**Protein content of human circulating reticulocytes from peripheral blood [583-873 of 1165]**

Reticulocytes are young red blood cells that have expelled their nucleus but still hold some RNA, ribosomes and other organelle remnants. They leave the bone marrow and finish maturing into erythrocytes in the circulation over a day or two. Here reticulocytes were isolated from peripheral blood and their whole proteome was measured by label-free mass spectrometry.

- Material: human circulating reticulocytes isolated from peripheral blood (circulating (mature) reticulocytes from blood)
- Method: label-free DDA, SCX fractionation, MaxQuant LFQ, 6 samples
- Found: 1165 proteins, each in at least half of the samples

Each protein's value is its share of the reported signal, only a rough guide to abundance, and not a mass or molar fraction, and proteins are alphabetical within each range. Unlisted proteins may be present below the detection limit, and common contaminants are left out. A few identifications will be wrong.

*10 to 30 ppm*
- ABCF1
- ACO1
- ACYP1
- ADRM1
- AIMP1
- AKR1A1
- ANKFY1
- ARPC2
- ATG4A
- ATP6V1E1
- BCAM
- BLMH
- BMP2K
- BSDC1
- CALR
- CASP3
- CD58
- CDK2
- CHAC2
- CLIC2
- CLINT1
- CLTB
- CMPK2
- CNBP
- CNP
- COASY
- COPB1
- COPS6
- COPS7A
- COPS8
- CPOX
- CUL1
- CUL2
- CUTA
- CZIB
- DCTN2
- DCUN1D1
- DCXR
- DERA
- DNAJC9
- DNPH1
- EHBP1L1
- EIF2B1
- EIF4H
- EIF6
- ENO2
- ENOPH1
- ENSA
- EPRS1
- EPS15L1
- ERMAP
- FAH
- G3BP1
- GDI1
- GET4
- GLUL
- GMFG
- GMPPA
- GNA13
- GNAI2/GNAI1
- GNPDA1
- GPCPD1
- GPX4
- GSTM4
- GUK1
- HBS1L
- HK1
- HNRNPA1/HNRNPA1L2/HNRNPA1L3
- HSPA5
- IDH1
- IPO11
- IQGAP2
- ISOC1
- IST1
- JPT1
- JPT2
- KPNA6/KPNA5
- LANCL1
- LARP1
- LRRC40
- LZIC
- MYG1
- MYL12A/MYL12B/MYL9
- MYL6
- NANS
- NMT1
- NUDCD2
- NUDT1
- NUDT5
- P4HB
- PCBD2
- PCNP
- PDCD10
- PEPD
- PFDN6
- PPCS
- PPIL3
- PRKAA1
- PRKAG1
- PSMD8
- PTBP1
- PTMS
- PTPN11
- PTRHD1
- RAB14
- RAB5B
- RAB8A
- RAP1B/RAP1BL
- RIC8A
- RPL35A
- RPL38
- RPS15
- RPS6KA3
- RPS8
- RTN4
- SEC14L2
- SEPTIN7
- SEPTIN8
- SGTA
- SLFN14
- SLK
- SMC2
- SMC4
- SNX6
- SORD
- SRM
- SRXN1
- STK24
- STX7
- STXBP2
- TESC
- TFG
- TNPO1
- TNPO2
- TPD52L2
- TPM1
- TRIM10
- TRIM21
- TSG101
- TSNAX
- TTC38
- TXNDC17
- UBA3
- UBA6
- UBXN6
- UFM1
- USP47
- VDAC3
- VPS13A
- WARS1
- WIPI2
- ZC3HAV1

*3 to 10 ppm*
- AAMDC
- AARSD1
- ACTR2
- ANP32A
- APOB
- ARCN1
- ARF5
- ARF6
- ARL2
- ARMC6
- ASL
- ATP5F1A
- ATP6V1G1/ATP6V1G2
- ATP6V1H
- BCL2L1
- BID
- BTF3
- CALCOCO1
- CANX
- CARS1
- CBX3
- CCDC6
- CD2AP
- CD99
- CIAPIN1
- CLEC3B
- COL3A1
- COPG1
- COPS7B
- CSNK1A1/CSNK1A1L
- CSNK2B
- DCAF6
- DCTN1
- DDX1
- DDX19A/DDX19B
- DENR
- DHRS11
- DHX9
- DNAJC13
- DNAJC7
- DPYSL2
- EFHD2
- EIF2B5
- EIF3K
- EIF4A3
- ELP1
- EPS15
- ERP44
- EXOC2
- FABP5
- FAF1
- FECH
- FKBP15
- FLNA
- GBE1
- GCA
- GMPPB
- GNAI3
- GNAS
- GSK3A
- GSTT1
- HBE1
- HDAC6
- HDGF
- HNRNPA2B1
- HNRNPH3
- IDH2
- IFT25
- IGBP1
- INPP5D
- IPO4
- KPNA1
- KPNA3
- LANCL2
- LSM3
- MAT2A
- MAT2B
- MCTS1
- METAP2
- MIEN1
- MRE11
- NAE1
- NAGK
- NCAPH
- NDE1
- NECAP2
- NIT1
- NQO2
- NRBP1
- NRDC
- NUDCD3
- NUDT4/NUDT4B
- NUP93
- PANK4
- PDCD5
- PDXP
- PHPT1
- PIN1
- PITPNB
- POMP
- PPP1CB
- PPP2R5D
- PPP5C
- PRMT1
- PURA
- PYM1
- RAB35
- RABGGTA
- RABGGTB
- RAD50
- RBM8A
- RBX1
- RGS10
- RHOG
- ROCK2
- RPL26/RPL26L1
- RPS16
- RSU1
- SDCBP
- SEC22B
- SHPK
- SLC40A1
- SNAP23
- SNX5
- SRP54
- SRP68
- SRP72
- TARDBP
- TBCE
- TIPRL
- TMBIM1
- TMT1A
- TNPO3
- TRIP13
- TSC22D4
- UBE2L6
- UBL4A
- UMPS
- YKT6